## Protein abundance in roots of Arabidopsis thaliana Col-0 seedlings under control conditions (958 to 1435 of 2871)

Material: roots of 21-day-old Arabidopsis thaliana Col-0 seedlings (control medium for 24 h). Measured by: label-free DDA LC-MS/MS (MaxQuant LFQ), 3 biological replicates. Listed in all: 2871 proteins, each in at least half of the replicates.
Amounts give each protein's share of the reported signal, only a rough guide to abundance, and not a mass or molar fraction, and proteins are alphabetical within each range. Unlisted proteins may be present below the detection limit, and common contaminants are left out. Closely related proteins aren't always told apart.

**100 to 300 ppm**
ABC transporter E family member 2 (ABCE2); Peroxisomal acyl-coenzyme A oxidase 1 (ACX1); Acyl-coenzyme A oxidase 3, peroxisomal (ACX3); Alpha-galactosidase 1 (AGAL1); Probable aldo-keto reductase 2 (AGD2); Protein argonaute 1 (AGO1); ATPase 3, plasma membrane-type (AHA3); Bifunctional aspartokinase/homoserine dehydrogenase 1, chloroplastic (AKHSDH1); Ankyrin repeat domain-containing protein 2B (AKR2B); Acireductone dioxygenase 3 (ARD3/ARD2); Actin-related protein 7 (ARP7); Basic blue protein (ARPN).
NAD(P)-binding Rossmann-fold superfamily protein (AT1G01800); Probable LRR receptor-like serine/threonine-protein kinase At1g06840 (At1g06840); Uncharacterized protein At1g08160 (At1g08160); Aldolase superfamily protein (AT1G12230); Inosine-5'-monophosphate dehydrogenase 2 (At1g16350); Translation elongation factor EF1A/initiation factor IF2gamma family protein (AT1G18070); Germin-like protein subfamily T member 2 (At1g18980); DPP6 amino-terminal domain protein (At1g21670); DPP6 N-terminal domain-like protein (At1g21680); GDSL esterase/lipase At1g29670 (At1g29670); Serpin-ZX (At1g47710); Phosphoglycerate kinase 2, chloroplastic (At1g56190).
Probable nucleoredoxin 1 (At1g60420); Beta-ketoacyl-[acyl-carrier-protein] synthase III, chloroplastic (At1g62640); eukaryotic translation initiation factor 2 (eIF-2) family protein (At1g76810); Pyridoxamine 5-phosphate oxidase family protein (AT2G04690); Plant basic secretory protein (BSP) family protein (AT2G15220); Elongation factor 1-delta 2 (At2g18110); transmembrane protein (AT2G18690); Mitochondrial ATP synthase subunit G protein (AT2G19680); Probable N-acetyl-gamma-glutamyl-phosphate reductase, chloroplastic (At2g19940); NAD(P)-linked oxidoreductase superfamily protein (AT2G21250); Probable sarcosine oxidase (At2g24580); KH domain-containing protein (At2g25970).
HSP20-like chaperones superfamily protein (At2g27140); NADH dehydrogenase [ubiquinone] 1 alpha subcomplex subunit 13-B (At2g33220/MEE4); Apoptosis inhibitory protein 5 (API5) (AT2G34040); alpha/beta-Hydrolases superfamily protein (AT2G36290); phosphoribosylaminoimidazole carboxylase%2C putative / AIR carboxylase (At2g37690); Nucleic acid-binding%2C OB-fold-like protein (At2g40660); Endochitinase At2g43590 (At2g43590); Endochitinase At2g43620 (At2g43620); 6,7-dimethyl-8-ribityllumazine synthase, chloroplastic (At2g44050); 3-phosphoshikimate 1-carboxyvinyltransferase, chloroplastic (At2g45300); Universal stress protein A-like protein (At3g01520); Histidine--tRNA ligase, cytoplasmic (At3g02760).
NADH dehydrogenase [ubiquinone] 1 alpha subcomplex subunit 6 (At3g12260); Chaperonin CPN60-like 2, mitochondrial (At3g13860); winged-helix DNA-binding transcription factor family protein (AT3G18035.1); transducin family protein / WD-40 repeat family protein (AT3G18860); 2-oxoglutarate (2OG) and Fe(II)-dependent oxygenase superfamily protein (AT3G19010); Polyketide cyclase/dehydrase and lipid transport superfamily protein (At3g26450); Clathrin light chain 3 (At3g51890); actin 3 (AT3G53750.2); Probable proteasome inhibitor (At3g53970); Sedoheptulose-1,7-bisphosphatase, chloroplastic (At3g55800); Tubulin binding cofactor C domain-containing protein (AT3G57890); Carbohydrate-binding-like fold (AT3G62360).
monopolar spindle protein (DUF1138) (AT4G00860.1); NADH dehydrogenase [ubiquinone] flavoprotein 2, mitochondrial (At4g02580); Uncharacterized oxidoreductase At4g09670 (At4g09670); Nascent polypeptide-associated complex subunit alpha-like protein 4 (At4g10480); 3-hydroxyisobutyryl-CoA hydrolase-like protein 3, mitochondrial (At4g13360); Polyketide cyclase/dehydrase and lipid transport superfamily protein (AT4G14060.1); NADH-ubiquinone oxidoreductase (AT4G16450.2); Acetylornithine deacetylase (At4g17830); Bifunctional inhibitor/lipid-transfer protein/seed storage 2S albumin superfamily protein (AT4G22517); HAD superfamily%2C subfamily IIIB acid phosphatase (At4g29270); Mitochondrial ATP synthase subunit G protein (At4g29480); Alkaline-phosphatase-like family protein (At4g29690).
NAD(P)-binding Rossmann-fold superfamily protein (AT4G33360); PLC-like phosphodiesterases superfamily protein (At4g34920); Probable histone H2A.4 (At5g02560); BIIDXI-like protein At5g11420 (At5g11420); catalytics (At5g11560); translocon-associated protein beta (TRAPB) family protein (AT5G14030.5); B-cell receptor-associated-like protein (At5g17190); NAD(P)-binding Rossmann-fold superfamily protein (At5g19440); transmembrane protein%2C putative (Protein of unknown function%2C DUF538) (At5g19860); GDP-mannose 3,5-epimerase (At5g28840); alpha/beta-Hydrolases superfamily protein (AT5G36210.1); B-cell receptor-associated 31-like protein (At5g42570).
aluminum induced protein with YGL and LRDR motifs (At5g43830); ATP synthase subunit delta', mitochondrial (At5g47030); NADH dehydrogenase [ubiquinone] 1 alpha subcomplex subunit 2 (At5g47890); Uncharacterized protein At5g48480 (At5g48480); Probable NADH dehydrogenase [ubiquinone] 1 alpha subcomplex subunit 5, mitochondrial (At5g52840); Galactose mutarotase-like superfamily protein (At5g57330); ATP synthase (AT5G59613.2); Probable histone H2A.7 (At5g59870); 2-oxoglutarate dehydrogenase%2C E1 component (At5g65750); ATP synthase epsilon chain, chloroplastic (atpE); Embryo-specific protein ATS3A (ATS3A); Methionine aminotransferase BCAT4 (BCAT4).
Branched-chain-amino-acid aminotransferase 5, chloroplastic (BCAT5); Heat shock 70 kDa protein BIP1 (BIP1); DExH-box ATP-dependent RNA helicase DExH12 (BRR2A); Serine/threonine-protein kinase BSK1 (BSK1); Probable beta-D-xylosidase 6 (BXL6); Cullin-associated NEDD8-dissociated protein 1 (CAND1); Carbamoyl phosphate synthase small chain, chloroplastic (CARA); H/ACA ribonucleoprotein complex subunit 4 (CBF5); Fructose-1,6-bisphosphatase 1, chloroplastic (CFBP1); ATP-dependent Clp protease proteolytic subunit 4, chloroplastic (CLPP4); Elongation factor G, chloroplastic (CPEFG); Calcium-dependent protein kinase 9 (CPK9).
Chaperonin 60 subunit beta 3, chloroplastic (CPN60B3); Cysteine-rich repeat secretory protein 55 (CRRSP55); Chloroplast stem-loop binding protein of 41 kDa b, chloroplastic (CSP41B); Protein CURVATURE THYLAKOID 1A, chloroplastic (CURT1A); Transmembrane ascorbate ferrireductase 1 (CYB561A); Cyanate hydratase (CYN); Cytochrome P450 83B1 (CYP83B1); Cysteine proteinase inhibitor 1 (CYS1); Cytochrome B5 isoform D (CYTB5-D); DNA damage-binding protein 1a (DDB1A); DEK domain-containing chromatin-associated protein 4 (DEK4); Phospho-2-dehydro-3-deoxyheptonate aldolase 1, chloroplastic (DHS1).
Plastocyanin major isoform, chloroplastic (DRT112); Calcium-transporting ATPase 1, endoplasmic reticulum-type (ECA1); Eukaryotic initiation factor 4A-III homolog (EIF4A3); Eukaryotic translation initiation factor 5A-3 (ELF5A-3); Arginine--tRNA ligase, chloroplastic/mitochondrial (EMB1027); Glutathione reductase, chloroplastic (EMB2360); Bifunctional 3-dehydroquinate dehydratase/shikimate dehydrogenase, chloroplastic (EMB3004); Early nodulin-like protein 2 (ENODL2); Dehydrin ERD10 (ERD10); Ferritin-3, chloroplastic (FER3); GEM-like protein 1 (FIP1); Fasciclin-like arabinogalactan protein 2 (FLA2).
Glucose-6-phosphate 1-dehydrogenase 5, cytoplasmic (G6PD5); Galactokinase (GAL1); Gamma carbonic anhydrase 3, mitochondrial (GAMMACA3); Probable glutamyl endopeptidase, chloroplastic (GEP); Putative GDP-L-fucose synthase 2 (GER2); Glutamate--glyoxylate aminotransferase 1 (GGAT1); Glucose-6-phosphate/phosphate translocator 1, chloroplastic (GPT1/GPT2); Phospholipid hydroperoxide glutathione peroxidase 1, chloroplastic (GPX1); Probable glutathione peroxidase 2 (GPX2); Probable 2-oxoacid dependent dioxygenase (GSL-OH); Glutathione S-transferase U20 (GSTU20); Glutathione S-transferase Z1 (GSTZ1).
Hypersensitive-induced response protein 1 (HIR1); Imidazole glycerol phosphate synthase hisHF, chloroplastic (HISN4); Alpha-hydroxynitrile lyase (HNL); Glyoxylate/hydroxypyruvate reductase A HPR2 (HPR2); Heat shock 70 kDa protein 15 (HSP70-15); Heat shock protein 90-2 (HSP90-2); Isocitrate dehydrogenase [NAD] regulatory subunit 2, mitochondrial (IDH2); Indole-3-glycerol phosphate synthase, chloroplastic (IGPS); 3-isopropylmalate dehydrogenase 2, chloroplastic (IMDH2); 2-isopropylmalate synthase 1, chloroplastic (IPMS1/IPMS2); Aromatic aminotransferase ISS1 (ISS1); Jacalin-related lectin 9 (JAL9).
Very-long-chain 3-oxoacyl-CoA reductase 1 (KCR1); SNF1-related protein kinase regulatory subunit gamma-1 (KING1); Protein KINESIN LIGHT CHAIN-RELATED 1 (KLCR1); Probable glutamate carboxypeptidase LAMP1 (LAMP1); Ferredoxin--NADP reductase, leaf isozyme 1, chloroplastic (LFNR1); Alpha-aminoadipic semialdehyde synthase (LKR/SDH); Leucine-rich repeat extensin-like protein 3 (LRX3); LysM domain-containing GPI-anchored protein 1 (LYM1); Methylcrotonoyl-CoA carboxylase subunit alpha, mitochondrial (MCCA); Mitochondrial Rho GTPase 1 (MIRO1); MLP-like protein 43 (MLP43); Mitochondrial pyruvate carrier 4 (MPC4).
MA3 DOMAIN-CONTAINING TRANSLATION REGULATORY FACTOR 1 (MRF1); Mechanosensitive ion channel protein 9 (MSL9); Peptide methionine sulfoxide reductase B5 (MSRB5); GDP-mannose 4,6 dehydratase 2 (MUR1); Diphosphomevalonate decarboxylase MVD1, peroxisomal (MVD1); N-terminal acetyltransferase A complex auxiliary subunit NAA15 (NAA15); NAD-dependent malic enzyme 1, mitochondrial (NAD-ME1); NAD-dependent malic enzyme 2, mitochondrial (NAD-ME2); NADH dehydrogenase [ubiquinone] iron-sulfur protein 3 (NAD9); Sodium/calcium exchanger NCL (NCL); NDR1/HIN1-like protein 3 (NHL3); Non-specific phospholipase C3 (NPC3).
NAP1-related protein 1 (NRP1/NRP2); Vesicle-fusing ATPase (NSF); Nuclear transport factor 2 (NTF2); Outer envelope pore protein 16-3, chloroplastic/mitochondrial (OEP163); Polyadenylate-binding protein 4 (PAB4); Pectin acetylesterase 11 (PAE11); Probable inactive purple acid phosphatase 1 (PAP1); Fe(3+)-Zn(2+) purple acid phosphatase 12 (PAP12); Bifunctional purple acid phosphatase 26 (PAP26); Probable plastid-lipid-associated protein 3, chloroplastic (PAP3); Proliferating cell nuclear antigen 2 (PCNA2); Protein disulfide isomerase-like 1-3 (PDIL1-3).
Protein disulfide-isomerase 5-2 (PDIL5-2); Sister chromatid cohesion protein PDS5 homolog C (PDS5C); Peroxidase 21 (PER21); Peroxidase 70 (PER70); Cytochrome b6-f complex iron-sulfur subunit, chloroplastic (petC); Peroxisomal membrane protein 11C (PEX11C); ATP-dependent 6-phosphofructokinase 5, chloroplastic (PFK5); ATP-dependent 6-phosphofructokinase 7 (PFK7); 6-phosphogluconolactonase 3, chloroplastic (PGL3); Prohibitin-2, mitochondrial (PHB2); Phospholipase D gamma 1 (PLDGAMMA1); Phosphomannomutase (PMM).
Photosynthetic NDH subunit of lumenal location 5, chloroplastic (PNSL5); Serine/threonine-protein phosphatase 2A 65 kDa regulatory subunit A gamma isoform (PP2AA3); Probable protein phosphatase 2C 20 (PPC3-1.2); Proton pump-interactor 1 (PPI1); Presequence protease 1, chloroplastic/mitochondrial (PREP1); Peroxiredoxin-2C (PRXIIC/PRXIID); Peroxiredoxin Q, chloroplastic (PRXQ); PTI1-like tyrosine-protein kinase 2 (PTI12); Phosphoribosylformylglycinamidine cyclo-ligase, chloroplastic (PUR5); Transcription factor Pur-alpha 1 (PURA1); Insulin-degrading enzyme-like 1, peroxisomal (PXM16); Dihydropyrimidinase (PYD2).
Cytochrome b-c1 complex subunit 9, mitochondrial (QCR9); Ras-related protein RABA1a (RABA1A); Protein RALF-like 22 (RALFL22); DEAD-box ATP-dependent RNA helicase 38 (RH38); DEAD-box ATP-dependent RNA helicase 6 (RH6); Protein ROOT HAIR DEFECTIVE 3 (RHD3); Large ribosomal subunit protein bL12cx (RPL12C/RPL12A); Large ribosomal subunit protein eL28y (RPL28C); Large ribosomal subunit protein eL33z (RPL35AB/RPL35AA); Large ribosomal subunit protein uL18z (RPL5A); Large ribosomal subunit protein eL8z (RPL7AA); 26S proteasome non-ATPase regulatory subunit 7 homolog A (RPN8A).
26S proteasome non-ATPase regulatory subunit 13 homolog B (RPN9B); Large ribosomal subunit protein P1w (RPP1A); Reticulon-like protein B4 (RTNLB4); 3'(2'),5'-bisphosphate nucleotidase 1 (SAL1); Serine carboxypeptidase-like 11 (SCPL11); Succinate dehydrogenase [ubiquinone] iron-sulfur subunit 1, mitochondrial (SDH2-1); Succinate dehydrogenase subunit 6, mitochondrial (SDH6); (+)-neomenthol dehydrogenase (SDR1); Spermidine synthase 1 (SPDSYN1); Sucrose-phosphate synthase 1 (SPS1); 3-isopropylmalate dehydratase small subunit 2 (SSU2); 3-isopropylmalate dehydratase small subunit 3 (SSU3).
S-alkyl-thiohydroximate lyase SUR1 (SUR1); Sucrose synthase 6 (SUS6); Asparagine--tRNA ligase, cytoplasmic 1 (SYNC1); Syntaxin-132 (SYP132); Syntaxin-22 (SYP22); Protein TEEBE (TEB); Eukaryotic translation initiation factor 3 subunit H (TIF3H1); Eukaryotic translation initiation factor 3 subunit K (TIF3K1); Eukaryotic initiation factor 4A-2 (TIF4A-2); TIR domain-containing protein (TIK); Thylakoid lumenal 29 kDa protein, chloroplastic (TL29); Transmembrane 9 superfamily member 9 (TMN9).
TOM1-like protein 6 (TOL6); Tetraspanin-18 (TOM2AH2); Mitochondrial import receptor subunit TOM40-1 (TOM40-1); Threonine synthase 1, chloroplastic (TS1); Tryptophan synthase alpha chain, chloroplastic (TSA1); Ribonuclease TUDOR 2 (TSN2); Tubulin beta-6 chain (TUBB6); Ureidoglycolate hydrolase (UAH); Ubiquitin C-terminal hydrolase 12 (UBP12); Cytochrome b-c1 complex subunit 10, mitochondrial (UCRY); UDP-glucose 6-dehydrogenase 2 (UGD2); Bifunctional UDP-glucose 4-epimerase and UDP-xylose 4-epimerase 1 (UGE1).
UDP-glycosyltransferase 72B1 (UGT72B1); Uridine/cytidine kinase UKL1, chloroplastic (UKL2/UKL1); Ultraviolet-B receptor UVR8 (UVR8); Vesicle-associated membrane protein 711 (VAMP711); V-type proton ATPase subunit E3 (VHA-E3); Xyloglucan endotransglucosylase/hydrolase protein 24 (XTH24).

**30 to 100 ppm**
Probable acyl-activating enzyme 5, peroxisomal (AAE5); Acylamino-acid-releasing enzyme (AARE); ABC transporter F family member 4 (ABCF4); Acetyl-coenzyme A carboxylase carboxyl transferase subunit beta, chloroplastic (accD); ATPase 11, plasma membrane-type (AHA11); Acetolactate synthase small subunit 1, chloroplastic (AHASS1); Actin-interacting protein 1-2 (AIP1-2); Ankyrin repeat domain-containing protein 2A (AKR2A).
Annexin D4 (ANN4); Aminopeptidase P1 (APP1); Uncharacterized TPR repeat-containing protein At1g05150 (At1g05150); RmlC-like jelly roll fold protein (At1g19130); Probable protein phosphatase 2C 9 (At1g22280); Alcohol dehydrogenase-like 2 (At1g22440); 2-oxoadipate dioxygenase/decarboxylase (At1g27030); AP-4 complex subunit epsilon (At1g31730).
MD-2-related lipid recognition domain-containing protein (AT1G45015); Coatomer subunit alpha-1 (At1g62020); Transcription elongation factor SPT6-like (At1g63210); GMP synthase (glutamine-hydrolyzing)%2C putative / glutamine amidotransferase (At1g63660); Cupredoxin superfamily protein (At1g72230); ADP-glucose pyrophosphorylase family protein (AT1G74910.2); Alba DNA/RNA-binding protein (AT1G76010); NADH dehydrogenase [ubiquinone] iron-sulfur protein 8-A, mitochondrial (At1g79010/At1g16700).
Methylthioribose-1-phosphate isomerase (At2g05830); Thioesterase superfamily protein (At2g22230); Probable inactive receptor kinase At2g26730 (At2g26730); Pathogenesis-related thaumatin superfamily protein (AT2G28790); EMBRYO DEFECTIVE 3147 (AT2G30200.1); transmembrane protein (At2g34585); ureidoglycolate hydrolase (AT2G35810); Uncharacterized protein At2g37660, chloroplastic (At2g37660).
P-loop containing nucleoside triphosphate hydrolases superfamily protein (At2g38770); CASP-like protein 4D1 (At2g39530); Adenine nucleotide alpha hydrolases-like superfamily protein (At2g47710); Tryptophan--tRNA ligase, cytoplasmic (At3g04600); Cytochrome b561 and DOMON domain-containing protein At3g07570 (At3g07570); ankyrin repeat 30A-like protein (DUF662) (AT3G09980.1); GroES-like zinc-binding alcohol dehydrogenase family protein (At3g15090); aluminum induced protein with YGL and LRDR motifs (At3g22850).
M28 Zn-peptidase nicastrin (At3g44330); B12D protein (At3g48140); Cleavage and polyadenylation specificity factor (CPSF) A subunit protein (AT3G55220.1); GroES-like zinc-binding alcohol dehydrogenase family protein (At3g56460); Phosphoglycerate mutase family protein (AT3G60450); alpha/beta-Hydrolases superfamily protein (AT3G61540.1); S-adenosyl-L-methionine-dependent methyltransferases superfamily protein (AT3G61990.1); RNA-binding (RRM/RBD/RNP motifs) family protein (AT4G13860).
Cyclic phosphodiesterase (At4g18930); CASP-like protein 1B2 (At4g20390); cytochrome-c oxidase/ electron carrier (AT4G21105); Probable caffeoyl-CoA O-methyltransferase At4g26220 (At4g26220); Probable 3-hydroxyisobutyrate dehydrogenase-like 1, mitochondrial (At4g29120); Small nuclear ribonucleoprotein family protein (AT4G30330); NADH dehydrogenase [ubiquinone] iron-sulfur protein 7, mitochondrial (At5g11770); selenoprotein O (At5g13030).
Low-density receptor-like protein (AT5G16660.2); AWPM-19-like family protein (At5g18970); Uncharacterized GPI-anchored protein At5g19230 (At5g19230); GPI-anchored adhesin-like protein (AT5G23890); tryptophan synthase beta type 2 (AT5G38530.1); Germin-like protein subfamily 1 member 10 (At5g38930); Thioredoxin-like protein Clot (At5g42850); Probable disease resistance protein At5g45510 (At5g45510).
Probable bifunctional methylthioribulose-1-phosphate dehydratase/enolase-phosphatase E1 (At5g53850); GroES-like zinc-binding alcohol dehydrogenase family protein (AT5G63620.1); Galactose mutarotase-like superfamily protein (AT5G66530); Beta carbonic anhydrase 4 (BCA4); Branched-chain-amino-acid aminotransferase 3, chloroplastic (BCAT3); Blue copper protein (BCB); Inactive LRR receptor-like serine/threonine-protein kinase BIR2 (BIR2); Protein BONZAI 2 (BON2).
Binding partner of ACD11 1 (BPA1); Protein BTR1 (BTR1); Cathepsin B-like protease 2 (CATHB2); Carotenoid 9,10(9',10')-cleavage dioxygenase 1 (CCD1); 110 kDa U5 small nuclear ribonucleoprotein component CLO (CLO/GFL); ATP-dependent Clp protease proteolytic subunit 5, chloroplastic (CLPP5); 31 kDa ribonucleoprotein, chloroplastic (CP31A); Protein CROWDED NUCLEI 1 (CRWN1).
COP9 signalosome complex subunit 3 (CSN3); Cytochrome c1 2, heme protein, mitochondrial (CYC1-2); Peptidyl-prolyl cis-trans isomerase CYP19-4 (CYP19-4); Cytochrome P450 705A5 (CYP705A5); Bifunctional L-3-cyanoalanine synthase/cysteine synthase D2 (CYSD2); Dicarboxylate transporter 1, chloroplastic (DIT1); DJ-1 protein homolog E (DJ1E); Phragmoplastin DRP1E (DRP1E).
DNA damage-repair/toleration protein DRT102 (DRT102); Mannosylglycoprotein endo-beta-mannosidase (EBM); NEDD8-activating enzyme E1 catalytic subunit (ECR1); Eukaryotic translation initiation factor 2 subunit beta (EIF2B); Early nodulin-like protein 15 (ENODL15); Early nodulin-like protein 17 (ENODL17); Eukaryotic peptide chain release factor subunit 1-2 (ERF1-2/ERF1-3); Protein FATTY ACID EXPORT 3, chloroplastic (FAX3).
Fasciclin-like arabinogalactan protein 1 (FLA1); Clustered mitochondria protein (FMT); Bifunctional protein FolD 4, chloroplastic (FOLD4); Phytochrome-associated serine/threonine-protein phosphatase 3 (FYPP3/FYPP1); Glucose-6-phosphate 1-dehydrogenase 6, cytoplasmic (G6PD6); AP-1 complex subunit gamma-1 (GAMMA-ADR); Glyceraldehyde-3-phosphate dehydrogenase GAPA2, chloroplastic (GAPA2); Gamma-glutamyl hydrolase 2 (GGH2).
Nitrogen regulatory protein P-II homolog (GLB1); Glycolate oxidase 1 (GLO1); Glutathione S-transferase F4 (GSTF4); L-gulonolactone oxidase 5 (GULLO5); Photosystem II stability/assembly factor HCF136, chloroplastic (HCF136); Homogentisate 1,2-dioxygenase (HGO); Heavy metal-associated isoprenylated plant protein 25 (HIPP25); Hsp70-Hsp90 organizing protein 2 (HOP2).
Leucine-rich repeat receptor protein kinase HPCA1 (HPCA1); Heat shock factor-binding protein (HSBP); Heat shock 70 kDa protein 17 (HSP70-17); Protein ILITYHIA (ILA); Importin subunit alpha-4 (IMPA4); K(+) efflux antiporter 2, chloroplastic (KEA2); Laccase-3 (LAC3); Leucine aminopeptidase 2, chloroplastic (LAP2).
Non-specific lipid transfer protein GPI-anchored 22 (LTPG22); LysM domain-containing GPI-anchored protein 2 (LYM2); Methylcrotonoyl-CoA carboxylase beta chain, mitochondrial (MCCB); MD-2-related lipid-recognition protein 3 (ML3); Mitogen-activated protein kinase 6 (MPK6); MA3 DOMAIN-CONTAINING TRANSLATION REGULATORY FACTOR 3 (MRF3); Membrane steroid-binding protein 1 (MSBP1); NADP-dependent malic enzyme 4, chloroplastic (NADP-ME4).
Acetylglutamate kinase, chloroplastic (NAGK); Nucleosome assembly protein 1;1 (NAP1;1); Cysteine desulfurase, mitochondrial (NIFS1); Nitrilase 2 (NIT2); Omega-amidase, chloroplastic (NLP3); Outer envelope pore protein 16-1, chloroplastic (OEP161); 12-oxophytodienoate reductase 3 (OPR3); Oxysterol-binding protein-related protein 3C (ORP3C).
Dolichyl-diphosphooligosaccharide--protein glycosyltransferase subunit 1B (OST1B); Ornithine transcarbamylase, chloroplastic (OTC); Delta-1-pyrroline-5-carboxylate synthase B (P5CSB); Proteasome subunit alpha type-5-A (PAE1); Purple acid phosphatase 10 (PAP10); Protein PLANT CADMIUM RESISTANCE 2 (PCR2); Glutathione gamma-glutamylcysteinyltransferase 1 (PCS1); Peroxidase 12 (PER12).
Proline-rich receptor-like protein kinase PERK1 (PERK1); Polygalacturonase inhibitor 1 (PGIP1); Phosphoglucomutase, chloroplastic (PGMP); Universal stress protein PHOS32 (PHOS32); Malate dehydrogenase 2, peroxisomal (PMDH2); Soluble inorganic pyrophosphatase 2 (PPA2); Pre-mRNA-processing factor 39-1 (PRP39-1); Photosystem I reaction center subunit V, chloroplastic (PSAG).
Photosystem I reaction center subunit VI-1, chloroplastic (PSAH1/PSAH2); Phosphatidylserine decarboxylase proenzyme 3 (PSD3); Probable glucan 1,3-alpha-glucosidase (PSL5); Protein PLASTID TRANSCRIPTIONALLY ACTIVE 16, chloroplastic (PTAC16); Abscisic acid receptor PYR1 (PYR1); Aspartate carbamoyltransferase, chloroplastic (PYRB); Small ribosomal subunit protein RACK1x (RACK1C); Ubiquitin receptor RAD23d (RAD23D).
Ran-binding protein 1 homolog b (RANBP1B); RAN GTPase-activating protein 1 (RANGAP1); Glycine-rich RNA-binding protein 2, mitochondrial (RBG2); Ferredoxin--NADP reductase, root isozyme 2, chloroplastic (RFNR2); RGG repeats nuclear RNA binding protein A (RGGA); Protein RISC-INTERACTING CLEARING 3'-5' EXORIBONUCLEASE 2 (RICE2); Large ribosomal subunit protein uL1z (RPL10AA); Large ribosomal subunit protein uL16x (RPL10C).
Large ribosomal subunit protein eL37x (RPL37C/RPL37B/RPL37A); Small ribosomal subunit protein uS3x (RPS3C); Reticulon-like protein B1 (RTNLB1); Adenosylhomocysteinase 2 (SAHH2); Small COPII coat GTPase SAR1B (SAR1B); Subtilisin-like protease SBT1.7 (SBT1.7); Subtilisin-like protease SBT1.8 (SBT1.8); Serine carboxypeptidase-like 34 (SCPL34).
Short-chain dehydrogenase reductase 3a (SDR3a); Short-chain dehydrogenase/reductase SDRA (SDRA); Protein transport protein SEC13 homolog A (SEC13A); Protein transport protein SEC23 F (SEC23F); Protein SUPPRESSOR OF K(+) TRANSPORT GROWTH DEFECT 1 (SKD1); SEC1 family transport protein SLY1 (SLY1); Small nuclear ribonucleoprotein SmD1b (SMD1B/SMD1A); Cytosolic sulfotransferase 18 (SOT18).
Sulfite oxidase (SOX); Protein SRC2 homolog (SRC2); SEC12-like protein 2 (STL2P); Syntaxin-121 (SYP121); Synaptotagmin-5 (SYT5); Tetraspanin-3 (TET3); Eukaryotic translation initiation factor 3 subunit F (TIF3F1); Protein TOC75-3, chloroplastic (TOC75-3).
TOM1-like protein 1 (TOL1); Two pore calcium channel protein 1 (TPC1); Protein TPLATE (TPLATE); Triose phosphate/phosphate translocator TPT, chloroplastic (TPT); Thioredoxin M2, chloroplastic (TRXM2); U2 small nuclear ribonucleoprotein A' (U2A'); Ubiquitin carboxyl-terminal hydrolase 14 (UBP14); Cytochrome b-c1 complex subunit 8-2, mitochondrial (UCRQ-2/UCRQ-1).
UDP-glucose:glycoprotein glucosyltransferase (UGGT); Stress-response A/B barrel domain-containing protein UP3 (UP3); Regulator of nonsense transcripts 1 homolog (UPF1); V-type proton ATPase subunit a2 (VHA-a2); V-type proton ATPase subunit B2 (VHA-B2); V-type proton ATPase subunit d1 (VHA-d1); Vacuolar protein sorting-associated protein 35A (VPS35A); WPP domain-containing protein 2 (WPP2).